== col12a1b (Collagen alpha-1(XII) chain), Danio rerio ==

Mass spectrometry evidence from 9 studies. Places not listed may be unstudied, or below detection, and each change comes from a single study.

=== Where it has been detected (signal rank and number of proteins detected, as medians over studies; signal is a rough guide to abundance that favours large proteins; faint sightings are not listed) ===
- gastrointestinal tract | no. 50 of 1700 (1 study)
- larval trunk | no. 180 of 5700 (1 study)
- larva | no. 170 of 3700 (2 studies, 140 to 210)
- embryo | no. 450 of 4600 (2 studies)
- eye | no. 310 of 1700 (2 studies, 240 to 380)
- PAC2 cells | no. 920 of 6400 (1 study)

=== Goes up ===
- zebrafish PAC2 embryonic cell line cultured cells; day 14 (stationary phase) vs day 8 (exponential phase): 3.6-fold (n=4)
- zebrafish PAC2 embryonic cell line cultured cells; day 28 (late stationary phase) vs day 4 (early exponential phase): 5-fold (n=3)
- zebrafish PAC2 embryonic cell line cultured cells; day 18 (early stationary phase) vs day 7 (mid-exponential phase): 3.7-fold (n=3)